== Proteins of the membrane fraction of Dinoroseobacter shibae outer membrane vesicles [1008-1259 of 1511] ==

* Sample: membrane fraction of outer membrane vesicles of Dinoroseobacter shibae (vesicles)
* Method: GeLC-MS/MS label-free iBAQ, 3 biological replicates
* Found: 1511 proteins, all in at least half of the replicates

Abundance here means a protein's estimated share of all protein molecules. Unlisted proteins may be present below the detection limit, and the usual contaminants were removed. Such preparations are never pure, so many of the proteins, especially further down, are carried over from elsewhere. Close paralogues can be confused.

Dshi_2774 (putative inositol-1-monophosphatase[Dinoroseobacter shibae DFL-12 DSM 16493]): 26 ppm, detected in 2 of 3; Dshi_3033 (ribosomal RNA small subunit methyltransferase B[Dinoroseobacter shibae DFL-12 DSM 16493]): 26 ppm; Dshi_0907 (ABC transporter related[Dinoroseobacter shibae DFL-12 DSM 16493]): 26 ppm; Dshi_0993 (TRAP transporter solute receptor[Dinoroseobacter shibae DFL-12 DSM 16493]): 26 ppm, detected in 2 of 3; Dshi_3113 (putative MoxR-like ATPase[Dinoroseobacter shibae DFL-12 DSM 16493]): 26 ppm, detected in 2 of 3; Dshi_1917 (putative modification methylase[Dinoroseobacter shibae DFL-12 DSM 16493]): 26 ppm, detected in 2 of 3; Dshi_4136 (polysaccharide pyruvyl transferase[Dinoroseobacter shibae DFL-12 DSM 16493]): 25 ppm; Dshi_2389 (putative transcriptional regulator[Dinoroseobacter shibae DFL-12 DSM 16493]): 25 ppm, detected in 2 of 3; pheS (Phenylalanine--tRNA ligase alpha subunit): 25 ppm; rnc (Ribonuclease 3): 25 ppm, detected in 2 of 3; Dshi_2403 (Histidine kinase): 25 ppm, detected in 2 of 3; Dshi_1574 (nitrogen assimilation regulator receiver[Dinoroseobacter shibae DFL-12 DSM 16493]): 25 ppm; Dshi_1504 (lipid-A-disaccharide synthase[Dinoroseobacter shibae DFL-12 DSM 16493]): 25 ppm; Dshi_1029 (phosphoribosylanthranilate isomerase[Dinoroseobacter shibae DFL-12 DSM 16493]): 25 ppm, detected in 2 of 3; Dshi_3080 (efflux transporter[Dinoroseobacter shibae DFL-12 DSM 16493]): 25 ppm; Dshi_2917 (Amidohydrolase-related domain-containing protein): 25 ppm; Dshi_0307 (30S ribosomal protein S13[Dinoroseobacter shibae DFL-12 DSM 16493]): 24 ppm, detected in 2 of 3; Dshi_1172 (peptide chain release factor 2[Dinoroseobacter shibae DFL-12 DSM 16493]): 24 ppm; Dshi_3301 (branched-chain amino acid aminotransferase[Dinoroseobacter shibae DFL-12 DSM 16493]): 24 ppm; Dshi_0145 (amino-acid aminotransferase[Dinoroseobacter shibae DFL-12 DSM 16493]): 23 ppm; Dshi_2582 (LAO/AO transport system kinase[Dinoroseobacter shibae DFL-12 DSM 16493]): 23 ppm, detected in 2 of 3; Dshi_3242 (protein of unknown function DUF404[Dinoroseobacter shibae DFL-12 DSM 16493]): 23 ppm, detected in 2 of 3; Dshi_1794 (aminotransferase[Dinoroseobacter shibae DFL-12 DSM 16493]): 23 ppm; miaB (tRNA-2-methylthio-N(6)-dimethylallyladenosine synthase): 23 ppm; Dshi_0305 (preprotein translocase, SecY subunit[Dinoroseobacter shibae DFL-12 DSM 16493]): 23 ppm; Dshi_0571 (hemin import ATP-binding protein hmuV[Dinoroseobacter shibae DFL-12 DSM 16493]): 23 ppm.
Dshi_1384 (permease protein of ABC transporter[Dinoroseobacter shibae DFL-12 DSM 16493]): 23 ppm, detected in 2 of 3; Dshi_1341 (ABC transporter related[Dinoroseobacter shibae DFL-12 DSM 16493]): 23 ppm; Dshi_1520 (high-affinity branched-chain amino acid[Dinoroseobacter shibae DFL-12 DSM 16493]): 23 ppm; Dshi_0320 (glutamate/glutamine/aspartate/asparagine ABC[Dinoroseobacter shibae DFL-12 DSM 16493]): 23 ppm; Dshi_4133 (oligosaccharide biosynthesis protein Alg14 like[Dinoroseobacter shibae DFL-12 DSM 16493]): 23 ppm, detected in 2 of 3; Dshi_1444 (TRAP transporter[Dinoroseobacter shibae DFL-12 DSM 16493]): 23 ppm; Dshi_2371 (dihydroorotase[Dinoroseobacter shibae DFL-12 DSM 16493]): 23 ppm, detected in 2 of 3; Dshi_0476 (quinoprotein glucose dehydrogenase[Dinoroseobacter shibae DFL-12 DSM 16493]): 23 ppm, detected in 2 of 3; Dshi_0986 (helix-turn-helix domain protein[Dinoroseobacter shibae DFL-12 DSM 16493]): 23 ppm; Dshi_0015 (ribonuclease R[Dinoroseobacter shibae DFL-12 DSM 16493]): 23 ppm; Dshi_2034 (histidinol dehydrogenase[Dinoroseobacter shibae DFL-12 DSM 16493]): 23 ppm, detected in 2 of 3; Dshi_0179 (peptide deformylase[Dinoroseobacter shibae DFL-12 DSM 16493]): 23 ppm, detected in 2 of 3; Dshi_1521 (putative high-affinity branched-chain amino acid[Dinoroseobacter shibae DFL-12 DSM 16493]): 22 ppm; Dshi_2661 (putative carbon monoxide dehydrogenase[Dinoroseobacter shibae DFL-12 DSM 16493]): 22 ppm, detected in 2 of 3; Dshi_3541 (putative photosynthetic complex assembly[Dinoroseobacter shibae DFL-12 DSM 16493]): 22 ppm, detected in 2 of 3; Dshi_3978 (lytic transglycosylase catalytic[Dinoroseobacter shibae DFL-12 DSM 16493]): 22 ppm, detected in 2 of 3; Dshi_2861 (succinate dehydrogenase[Dinoroseobacter shibae DFL-12 DSM 16493]): 22 ppm, detected in 2 of 3; Dshi_1631 (sufB[Dinoroseobacter shibae DFL-12 DSM 16493]): 22 ppm; rpmB (Large ribosomal subunit protein bL28): 22 ppm; Dshi_3554 (adenylate kinase[Dinoroseobacter shibae DFL-12 DSM 16493]): 22 ppm, detected in 2 of 3; Dshi_3513 (methoxyneurosporene dehydrogenase[Dinoroseobacter shibae DFL-12 DSM 16493]): 22 ppm; Dshi_3244 (putative transglutaminase-like superfamily[Dinoroseobacter shibae DFL-12 DSM 16493]): 22 ppm, detected in 2 of 3; Dshi_3492 (23S rRNA (uracil-5-)-methyltransferase RumA[Dinoroseobacter shibae DFL-12 DSM 16493]): 22 ppm; Dshi_1921 (histidine kinase[Dinoroseobacter shibae DFL-12 DSM 16493]): 22 ppm; Dshi_2853 (alcohol dehydrogenase[Dinoroseobacter shibae DFL-12 DSM 16493]): 22 ppm, detected in 2 of 3; Dshi_3574 (3(2),5-bisphosphate nucleotidase[Dinoroseobacter shibae DFL-12 DSM 16493]): 22 ppm, detected in 2 of 3.
Dshi_3603 (heavy metal transporting P-type ATPase[Dinoroseobacter shibae DFL-12 DSM 16493]): 22 ppm; Dshi_3587 (Lipopolysaccharide export system protein LptC): 22 ppm, detected in 2 of 3; Dshi_1547 (putative carbohydrate kinase[Dinoroseobacter shibae DFL-12 DSM 16493]): 22 ppm, detected in 2 of 3; plsX (Phosphate acyltransferase): 22 ppm; Dshi_1198 (beta-lactamase[Dinoroseobacter shibae DFL-12 DSM 16493]): 22 ppm, detected in 2 of 3; Dshi_3308 (glutathione S-transferase[Dinoroseobacter shibae DFL-12 DSM 16493]): 22 ppm; Dshi_1557 (putative DSBA oxidoreductase[Dinoroseobacter shibae DFL-12 DSM 16493]): 22 ppm, detected in 2 of 3; Dshi_2227 (putative FAD dependent oxidoreductase[Dinoroseobacter shibae DFL-12 DSM 16493]): 22 ppm; metG (Methionine--tRNA ligase): 21 ppm; Dshi_2082 (putative sorbosone/glucose dehydrogenase[Dinoroseobacter shibae DFL-12 DSM 16493]): 21 ppm; Dshi_4164 (ATPase[Dinoroseobacter shibae DFL-12 DSM 16493]): 21 ppm; Dshi_0897 (virulence protein SrfB[Dinoroseobacter shibae DFL-12 DSM 16493]): 21 ppm; Dshi_2651 (Purine nucleoside phosphorylase): 21 ppm, detected in 2 of 3; Dshi_0061 (amidase[Dinoroseobacter shibae DFL-12 DSM 16493]): 21 ppm, detected in 2 of 3; Dshi_2039 (malate/L-lactate dehydrogenase family protein[Dinoroseobacter shibae DFL-12 DSM 16493]): 21 ppm, detected in 2 of 3; Dshi_3258 (flagellar biosynthesis protein FlhA[Dinoroseobacter shibae DFL-12 DSM 16493]): 21 ppm; Dshi_2216 (Uncharacterized protein): 21 ppm, detected in 2 of 3; Dshi_1556 (putative ATP-dependent AMP-binding enzyme[Dinoroseobacter shibae DFL-12 DSM 16493]): 21 ppm; Dshi_3228 (diaminopimelate epimerase[Dinoroseobacter shibae DFL-12 DSM 16493]): 21 ppm, detected in 2 of 3; Dshi_2036 (zinc-containing alcohol dehydrogenase[Dinoroseobacter shibae DFL-12 DSM 16493]): 21 ppm, detected in 2 of 3; Dshi_4218 (Uncharacterized protein): 21 ppm, detected in 2 of 3; fmt (Methionyl-tRNA formyltransferase): 20 ppm, detected in 2 of 3; Dshi_1781 (acetolactate synthase isozyme 3 small subunit[Dinoroseobacter shibae DFL-12 DSM 16493]): 20 ppm, detected in 2 of 3; Dshi_0504 (formate dehydrogenase alpha chain[Dinoroseobacter shibae DFL-12 DSM 16493]): 20 ppm, detected in 2 of 3; Dshi_3065 (EAL domain protein[Dinoroseobacter shibae DFL-12 DSM 16493]): 20 ppm, detected in 2 of 3; Dshi_0315 (ribosomal large subunit pseudouridine synthase[Dinoroseobacter shibae DFL-12 DSM 16493]): 20 ppm, detected in 2 of 3.
Dshi_0853 (AMP-dependent synthetase and ligase[Dinoroseobacter shibae DFL-12 DSM 16493]): 20 ppm; Dshi_2484 (cytochrome containing L-lactate dehydrogenase[Dinoroseobacter shibae DFL-12 DSM 16493]): 20 ppm; Dshi_1684 (glucose-6-phosphate 1-dehydrogenase[Dinoroseobacter shibae DFL-12 DSM 16493]): 20 ppm; Dshi_1855 (cytochrome c biogenesis ATP-binding export[Dinoroseobacter shibae DFL-12 DSM 16493]): 20 ppm, detected in 2 of 3; Dshi_3469 (putative branched-chain amino acid[Dinoroseobacter shibae DFL-12 DSM 16493]): 20 ppm; Dshi_2334 (fumarate hydratase class II[Dinoroseobacter shibae DFL-12 DSM 16493]): 20 ppm; Dshi_1920 (Metallo-beta-lactamase domain-containing protein): 20 ppm; Dshi_2476 (Iron-sulfur cluster carrier protein): 20 ppm; Dshi_3093 (Uncharacterized protein): 20 ppm; Dshi_0781 (sterol-binding domain protein[Dinoroseobacter shibae DFL-12 DSM 16493]): 20 ppm, detected in 2 of 3; Dshi_0623 (oxidoreductase molybdopterin binding[Dinoroseobacter shibae DFL-12 DSM 16493]): 19 ppm; Dshi_1904 (AlgX/AlgJ SGNH hydrolase-like domain-containing protein): 19 ppm, detected in 2 of 3; Dshi_3828 (transcriptional regulator PaaX[Dinoroseobacter shibae DFL-12 DSM 16493]): 19 ppm, detected in 2 of 3; Dshi_0050 (protein of unknown function DUF955[Dinoroseobacter shibae DFL-12 DSM 16493]): 19 ppm, detected in 2 of 3; Dshi_3016 (deoxyribose-phosphate aldolase[Dinoroseobacter shibae DFL-12 DSM 16493]): 19 ppm, detected in 2 of 3; Dshi_1489 (binding-protein-dependent transport systems[Dinoroseobacter shibae DFL-12 DSM 16493]): 19 ppm; Dshi_0122 (OmpA/MotB domain protein[Dinoroseobacter shibae DFL-12 DSM 16493]): 19 ppm, detected in 2 of 3; Dshi_0640 (peptidase S49[Dinoroseobacter shibae DFL-12 DSM 16493]): 19 ppm, detected in 2 of 3; Dshi_1127 (response regulator receiver protein[Dinoroseobacter shibae DFL-12 DSM 16493]): 19 ppm; Dshi_0763 (transcriptional regulator[Dinoroseobacter shibae DFL-12 DSM 16493]): 19 ppm, detected in 2 of 3; Dshi_2199 (aspartate/glutamate racemase family protein[Dinoroseobacter shibae DFL-12 DSM 16493]): 19 ppm, detected in 2 of 3; Dshi_3289 (AMP nucleosidase[Dinoroseobacter shibae DFL-12 DSM 16493]): 19 ppm, detected in 2 of 3; Dshi_3832 (glucosylglycerol-phosphate synthase[Dinoroseobacter shibae DFL-12 DSM 16493]): 19 ppm, detected in 2 of 3; thrS (Threonine--tRNA ligase): 19 ppm, detected in 2 of 3; Dshi_0742 (protein of unknown function UPF0118[Dinoroseobacter shibae DFL-12 DSM 16493]): 19 ppm, detected in 2 of 3; Dshi_3414 (NAD(P)H-dependent glycerol-3-phosphate[Dinoroseobacter shibae DFL-12 DSM 16493]): 19 ppm, detected in 2 of 3.
Dshi_3475 (protein of unknown function DUF849[Dinoroseobacter shibae DFL-12 DSM 16493]): 19 ppm, detected in 2 of 3; Dshi_4076 (capsule polysaccharide export protein[Dinoroseobacter shibae DFL-12 DSM 16493]): 18 ppm; Dshi_0195 (DUF2062 domain-containing protein): 18 ppm; Dshi_1569 (Trk system potassium uptake protein[Dinoroseobacter shibae DFL-12 DSM 16493]): 18 ppm; Dshi_0138 (type I secretion membrane fusion protein[Dinoroseobacter shibae DFL-12 DSM 16493]): 18 ppm; Dshi_3538 (magnesium-protoporphyrin O-methyltransferase[Dinoroseobacter shibae DFL-12 DSM 16493]): 18 ppm, detected in 2 of 3; psd (Phosphatidylserine decarboxylase proenzyme): 18 ppm; Dshi_2874 (putative citrate lyase subunit beta[Dinoroseobacter shibae DFL-12 DSM 16493]): 18 ppm, detected in 2 of 3; Dshi_0713 (poly(3-hydroxybutyrate) depolymerase-like[Dinoroseobacter shibae DFL-12 DSM 16493]): 18 ppm, detected in 2 of 3; Dshi_0890 (ornithine cyclodeaminase[Dinoroseobacter shibae DFL-12 DSM 16493]): 18 ppm, detected in 2 of 3; Dshi_2319 (putative quinone oxidoreductase[Dinoroseobacter shibae DFL-12 DSM 16493]): 18 ppm, detected in 2 of 3; Dshi_1861 (Uncharacterized protein): 18 ppm; Dshi_1130 (SAF domain protein[Dinoroseobacter shibae DFL-12 DSM 16493]): 18 ppm; Dshi_2882 (succinyl-CoA ligase): 18 ppm; Dshi_2660 (putative carbon monoxide dehydrogenase[Dinoroseobacter shibae DFL-12 DSM 16493]): 18 ppm, detected in 2 of 3; Dshi_1933 (isoleucyl-tRNA synthetase[Dinoroseobacter shibae DFL-12 DSM 16493]): 18 ppm; Dshi_1316 (NADH-quinone oxidoreductase, F subunit[Dinoroseobacter shibae DFL-12 DSM 16493]): 18 ppm; Dshi_1079 (phosphoribosylformylglycinamidine synthase I[Dinoroseobacter shibae DFL-12 DSM 16493]): 18 ppm, detected in 2 of 3; Dshi_0823 (two component, sigma54 specific, transcriptional[Dinoroseobacter shibae DFL-12 DSM 16493]): 18 ppm; rplV (Large ribosomal subunit protein uL22): 18 ppm; Dshi_2498 (integral membrane sensor signal transduction[Dinoroseobacter shibae DFL-12 DSM 16493]): 18 ppm; Dshi_2229 (putative transcriptional regulator[Dinoroseobacter shibae DFL-12 DSM 16493]): 18 ppm, detected in 2 of 3; Dshi_2234 (putative polyhydroxyalkanoate depolymerase[Dinoroseobacter shibae DFL-12 DSM 16493]): 18 ppm, detected in 2 of 3; Dshi_1324 (NADH-ubiquinone/plastoquinone oxidoreductase[Dinoroseobacter shibae DFL-12 DSM 16493]): 17 ppm, detected in 2 of 3; Dshi_2434 (putative periplasmic binding abc transporter[Dinoroseobacter shibae DFL-12 DSM 16493]): 17 ppm, detected in 2 of 3; Dshi_1947 (ribose import ATP-binding protein[Dinoroseobacter shibae DFL-12 DSM 16493]): 17 ppm.
lepA (Elongation factor 4): 17 ppm, detected in 2 of 3; Dshi_2740 (Lipoprotein): 17 ppm; Dshi_1345 (sec-independent protein translocase[Dinoroseobacter shibae DFL-12 DSM 16493]): 17 ppm; Dshi_2404 (glycyl-tRNA synthetase alpha chain[Dinoroseobacter shibae DFL-12 DSM 16493]): 17 ppm, detected in 2 of 3; Dshi_3866 (glycosyl transferase group 1 domain protein[Dinoroseobacter shibae DFL-12 DSM 16493]): 17 ppm; Dshi_4141 (methyltransferase[Dinoroseobacter shibae DFL-12 DSM 16493]): 17 ppm, detected in 2 of 3; Dshi_2648 (Pyrroline-5-carboxylate reductase): 17 ppm, detected in 2 of 3; Dshi_2154 (putative peptidyl-prolyl cis-trans isomerase[Dinoroseobacter shibae DFL-12 DSM 16493]): 17 ppm, detected in 2 of 3; Dshi_2571 (RNA methyltransferase[Dinoroseobacter shibae DFL-12 DSM 16493]): 17 ppm, detected in 2 of 3; Dshi_3364 (putative flagellar hook-length control protein[Dinoroseobacter shibae DFL-12 DSM 16493]): 17 ppm, detected in 2 of 3; Dshi_3548 (ATPase[Dinoroseobacter shibae DFL-12 DSM 16493]): 17 ppm; Dshi_1561 (transcription repair coupling factor[Dinoroseobacter shibae DFL-12 DSM 16493]): 17 ppm, detected in 2 of 3; Dshi_3078 (AzlC family protein[Dinoroseobacter shibae DFL-12 DSM 16493]): 17 ppm, detected in 2 of 3; Dshi_2909 (DNA polymerase I[Dinoroseobacter shibae DFL-12 DSM 16493]): 17 ppm; ruvA (Holliday junction branch migration complex subunit RuvA): 17 ppm, detected in 2 of 3; Dshi_2031 (putative TRAP-type C4-dicarboxylate transport[Dinoroseobacter shibae DFL-12 DSM 16493]): 17 ppm, detected in 2 of 3; Dshi_1660 (transcriptional regulator[Dinoroseobacter shibae DFL-12 DSM 16493]): 16 ppm, detected in 2 of 3; Dshi_1749 (Putative glutamate--cysteine ligase 2): 16 ppm, detected in 2 of 3; Dshi_3488 (NUDIX hydrolase[Dinoroseobacter shibae DFL-12 DSM 16493]): 16 ppm, detected in 2 of 3; Dshi_1894 (putative response regulator receiver protein[Dinoroseobacter shibae DFL-12 DSM 16493]): 16 ppm, detected in 2 of 3; Dshi_3831 (sucrose-6F-phosphate phosphohydrolase[Dinoroseobacter shibae DFL-12 DSM 16493]): 16 ppm, detected in 2 of 3; Dshi_2161 (serine O-acetyltransferase[Dinoroseobacter shibae DFL-12 DSM 16493]): 16 ppm, detected in 2 of 3; Dshi_2027 (putative allophanate hydrolase subunit 2[Dinoroseobacter shibae DFL-12 DSM 16493]): 16 ppm; Dshi_3393 (3-isopropylmalate dehydrogenase[Dinoroseobacter shibae DFL-12 DSM 16493]): 16 ppm, detected in 2 of 3; Dshi_1886 (putative Exodeoxyribonuclease III[Dinoroseobacter shibae DFL-12 DSM 16493]): 15 ppm, detected in 2 of 3; prfA (Peptide chain release factor 1): 15 ppm.
Dshi_0592 (division-specific transpeptidase[Dinoroseobacter shibae DFL-12 DSM 16493]): 15 ppm; Dshi_3126 (putative periplasmic iron-binding protein[Dinoroseobacter shibae DFL-12 DSM 16493]): 15 ppm, detected in 2 of 3; Dshi_0948 (L-lactate dehydrogenase[Dinoroseobacter shibae DFL-12 DSM 16493]): 15 ppm; Dshi_1069 (Fe-S metabolism associated SufE[Dinoroseobacter shibae DFL-12 DSM 16493]): 15 ppm, detected in 2 of 3; Dshi_0373 (acyl-CoA synthetase[Dinoroseobacter shibae DFL-12 DSM 16493]): 15 ppm; Dshi_0306 (adenylate kinase[Dinoroseobacter shibae DFL-12 DSM 16493]): 15 ppm, detected in 2 of 3; Dshi_2864 (Polysaccharide pyruvyl transferase domain-containing protein): 15 ppm, detected in 2 of 3; Dshi_1815 (putative transcriptional regulator[Dinoroseobacter shibae DFL-12 DSM 16493]): 15 ppm, detected in 2 of 3; Dshi_4122 (Sulfotransferase family protein): 15 ppm; Dshi_3300 (transcriptional regulator[Dinoroseobacter shibae DFL-12 DSM 16493]): 15 ppm, detected in 2 of 3; Dshi_3643 (lytic transglycosylase catalytic[Dinoroseobacter shibae DFL-12 DSM 16493]): 15 ppm; Dshi_3789 (heavy metal translocating P-type ATPase[Dinoroseobacter shibae DFL-12 DSM 16493]): 15 ppm; Dshi_3017 (aldehyde dehydrogenase[Dinoroseobacter shibae DFL-12 DSM 16493]): 15 ppm, detected in 2 of 3; Dshi_2013 (HAD-superfamily hydrolase): 15 ppm, detected in 2 of 3; Dshi_0901 (ABC transporter related[Dinoroseobacter shibae DFL-12 DSM 16493]): 15 ppm, detected in 2 of 3; obg (GTPase Obg): 15 ppm, detected in 2 of 3; Dshi_1677 (putative dehypteroate synthase[Dinoroseobacter shibae DFL-12 DSM 16493]): 15 ppm, detected in 2 of 3; Dshi_1049 (short-chain dehydrogenase/reductase SDR[Dinoroseobacter shibae DFL-12 DSM 16493]): 15 ppm, detected in 2 of 3; Dshi_1645 (rRNA (cytosine-C(5)-)-methyltransferase[Dinoroseobacter shibae DFL-12 DSM 16493]): 14 ppm, detected in 2 of 3; Dshi_1004 (acyl-CoA dehydrogenase domain protein[Dinoroseobacter shibae DFL-12 DSM 16493]): 14 ppm, detected in 2 of 3; rsmA (Ribosomal RNA small subunit methyltransferase A): 14 ppm; Dshi_0638 (ABC-A-subfamily transporter[Dinoroseobacter shibae DFL-12 DSM 16493]): 14 ppm, detected in 2 of 3; Dshi_2985 (HTH-type transcriptional regulator[Dinoroseobacter shibae DFL-12 DSM 16493]): 14 ppm, detected in 2 of 3; Dshi_0173 (decarboxylating precorrin-6Y[Dinoroseobacter shibae DFL-12 DSM 16493]): 14 ppm; Dshi_2367 (Uncharacterized protein): 14 ppm, detected in 2 of 3; Dshi_0045 (STAS/SEC14 domain-containing protein): 14 ppm, detected in 2 of 3.
Dshi_0635 (putative sulfate permease with cyclic[Dinoroseobacter shibae DFL-12 DSM 16493]): 14 ppm; Dshi_1962 (putative modular PKS system[Dinoroseobacter shibae DFL-12 DSM 16493]): 14 ppm; Dshi_0030 (putative thiol-disulfide oxidoreductase D[Dinoroseobacter shibae DFL-12 DSM 16493]): 14 ppm, detected in 2 of 3; Dshi_2770 (putative magnesium transporter[Dinoroseobacter shibae DFL-12 DSM 16493]): 14 ppm, detected in 2 of 3; rpsF (Small ribosomal subunit protein bS6): 14 ppm, detected in 2 of 3; Dshi_2399 (putative dihydroneopterin aldolase[Dinoroseobacter shibae DFL-12 DSM 16493]): 14 ppm; Dshi_2862 (Glycosyltransferase 2-like domain-containing protein): 13 ppm, detected in 2 of 3; Dshi_1059 (Surface lipoprotein assembly modifier C-terminal domain-containing protein): 13 ppm; Dshi_4139 (GDP-mannose 4,6-dehydratase[Dinoroseobacter shibae DFL-12 DSM 16493]): 13 ppm; Dshi_1179 (YhdP central domain-containing protein): 13 ppm; Dshi_0371 (short-chain dehydrogenase/reductase SDR[Dinoroseobacter shibae DFL-12 DSM 16493]): 13 ppm, detected in 2 of 3; Dshi_1262 (acriflavin resistance protein[Dinoroseobacter shibae DFL-12 DSM 16493]): 13 ppm; Dshi_1998 (ABC transporter ATP-binding protein[Dinoroseobacter shibae DFL-12 DSM 16493]): 13 ppm, detected in 2 of 3; Dshi_1357 (ABC transporter related[Dinoroseobacter shibae DFL-12 DSM 16493]): 13 ppm, detected in 2 of 3; Dshi_1036 (tripartite ATP-independent periplasmic[Dinoroseobacter shibae DFL-12 DSM 16493]): 13 ppm, detected in 2 of 3; Dshi_0237 (phenylalanyl-tRNA synthetase, beta subunit[Dinoroseobacter shibae DFL-12 DSM 16493]): 13 ppm; ihfA (Integration host factor subunit alpha): 13 ppm, detected in 2 of 3; Dshi_1785 (vitamin B12-dependent ribonucleotide reductase[Dinoroseobacter shibae DFL-12 DSM 16493]): 13 ppm, detected in 2 of 3; Dshi_3150 (D-alanine aminotransferase[Dinoroseobacter shibae DFL-12 DSM 16493]): 13 ppm, detected in 2 of 3; Dshi_1034 (transcriptional regulator[Dinoroseobacter shibae DFL-12 DSM 16493]): 13 ppm, detected in 2 of 3; rpsT (Small ribosomal subunit protein bS20): 13 ppm, detected in 2 of 3; Dshi_2342 (TRAP transporter small permease protein): 13 ppm, detected in 2 of 3; Dshi_3473 (threonine dehydratase biosynthetic[Dinoroseobacter shibae DFL-12 DSM 16493]): 13 ppm; Dshi_0026 (NAD-dependent epimerase/dehydratase[Dinoroseobacter shibae DFL-12 DSM 16493]): 13 ppm, detected in 2 of 3; hisF (Imidazole glycerol phosphate synthase subunit HisF): 13 ppm, detected in 2 of 3; Dshi_2923 (Signal transduction histidine kinase 5TM receptor LytS transmembrane region domain-containing protein): 12 ppm.
Dshi_1692 (uroporphyrinogen-III C-methyltransferase[Dinoroseobacter shibae DFL-12 DSM 16493]): 12 ppm, detected in 2 of 3; Dshi_1073 (methionine synthase[Dinoroseobacter shibae DFL-12 DSM 16493]): 12 ppm, detected in 2 of 3; Dshi_3116 (von Willebrand factor type A domain protein[Dinoroseobacter shibae DFL-12 DSM 16493]): 12 ppm, detected in 2 of 3; Dshi_3194 (nitrous-oxide reductase[Dinoroseobacter shibae DFL-12 DSM 16493]): 12 ppm; Dshi_1176 (peptidase M23B[Dinoroseobacter shibae DFL-12 DSM 16493]): 12 ppm, detected in 2 of 3; Dshi_1209 (putative integral membrane sensor protein[Dinoroseobacter shibae DFL-12 DSM 16493]): 12 ppm, detected in 2 of 3; Dshi_2090 (putative serine--glyoxylate aminotransferase[Dinoroseobacter shibae DFL-12 DSM 16493]): 12 ppm, detected in 2 of 3; Dshi_3339 (Phytase-like domain-containing protein): 12 ppm, detected in 2 of 3; Dshi_2998 (putative mechanosensitive ion channel[Dinoroseobacter shibae DFL-12 DSM 16493]): 12 ppm; Dshi_1274 (periplasmic binding protein/LacI transcriptional[Dinoroseobacter shibae DFL-12 DSM 16493]): 12 ppm; Dshi_1536 (phosphate import ATP-binding protein[Dinoroseobacter shibae DFL-12 DSM 16493]): 12 ppm, detected in 2 of 3; Dshi_1147 (processing peptidase[Dinoroseobacter shibae DFL-12 DSM 16493]): 12 ppm; Dshi_3268 (putative coenzyme F420 hydrogenase[Dinoroseobacter shibae DFL-12 DSM 16493]): 12 ppm; Dshi_2938 (conserved hypohtetical protein[Dinoroseobacter shibae DFL-12 DSM 16493]): 12 ppm, detected in 2 of 3; Dshi_4020 (filamentation induced by cAMP protein Fic[Dinoroseobacter shibae DFL-12 DSM 16493]): 12 ppm; Dshi_3084 (Sua5/YciO/YrdC/YwlC family protein[Dinoroseobacter shibae DFL-12 DSM 16493]): 12 ppm, detected in 2 of 3; Dshi_2970 (glyoxylate reductase[Dinoroseobacter shibae DFL-12 DSM 16493]): 12 ppm, detected in 2 of 3; Dshi_4135 (coenzyme F420 hydrogenase/dehydrogenase, beta[Dinoroseobacter shibae DFL-12 DSM 16493]): 12 ppm; Dshi_0898 (Virulence factor): 12 ppm; Dshi_0560 (ABC-type cobalamin/Fe3+-siderophores transport[Dinoroseobacter shibae DFL-12 DSM 16493]): 12 ppm, detected in 2 of 3; Dshi_0055 (DNA polymerase III, delta subunit[Dinoroseobacter shibae DFL-12 DSM 16493]): 12 ppm; trmFO (Methylenetetrahydrofolate--tRNA-(uracil-5-)-methyltransferase TrmFO): 12 ppm; Dshi_0329 (diguanylate cyclase/phosphodiesterase[Dinoroseobacter shibae DFL-12 DSM 16493]): 12 ppm; Dshi_3862 (Heparinase II/III-like C-terminal domain-containing protein): 12 ppm, detected in 2 of 3; Dshi_2096 (cobyric acid synthase[Dinoroseobacter shibae DFL-12 DSM 16493]): 12 ppm, detected in 2 of 3; Dshi_1812 (DUF924 domain-containing protein): 12 ppm, detected in 2 of 3.
Dshi_1597 (spermidine/putrescine import ATP-binding[Dinoroseobacter shibae DFL-12 DSM 16493]): 12 ppm; Dshi_2398 (dihydropteroate synthase[Dinoroseobacter shibae DFL-12 DSM 16493]): 12 ppm, detected in 2 of 3; Dshi_0319 (glutamate/glutamine/aspartate/asparagine ABC[Dinoroseobacter shibae DFL-12 DSM 16493]): 11 ppm; Dshi_3747 (ATPase): 11 ppm, detected in 2 of 3; Dshi_4067 (Transcription factor LuxR-like autoinducer-binding domain-containing protein): 11 ppm, detected in 2 of 3; Dshi_1058 (acyl-CoA dehydrogenase domain protein[Dinoroseobacter shibae DFL-12 DSM 16493]): 11 ppm; Dshi_1592 (ATPase): 11 ppm, detected in 2 of 3; Dshi_0212 (two component transcriptional regulator[Dinoroseobacter shibae DFL-12 DSM 16493]): 11 ppm, detected in 2 of 3; Dshi_3128 (sugar ABC transporter[Dinoroseobacter shibae DFL-12 DSM 16493]): 11 ppm, detected in 2 of 3; Dshi_3234 (leucine aminopeptidase[Dinoroseobacter shibae DFL-12 DSM 16493]): 11 ppm, detected in 2 of 3; Dshi_2954 (Class II Histidinyl-tRNA synthetase (HisRS)-like catalytic core domain-containing protein): 11 ppm; queA (S-adenosylmethionine:tRNA ribosyltransferase-isomerase): 11 ppm, detected in 2 of 3; Dshi_1048 (enoyl-CoA hydratase/isomerase[Dinoroseobacter shibae DFL-12 DSM 16493]): 11 ppm, detected in 2 of 3; mnmE (tRNA modification GTPase MnmE): 11 ppm; Dshi_2441 (Uncharacterized protein): 11 ppm, detected in 2 of 3; Dshi_2906 (AAA+ ATPase domain-containing protein): 11 ppm, detected in 2 of 3; bchB (Light-independent protochlorophyllide reductase subunit B): 11 ppm; rpmC (Large ribosomal subunit protein uL29): 11 ppm, detected in 2 of 3.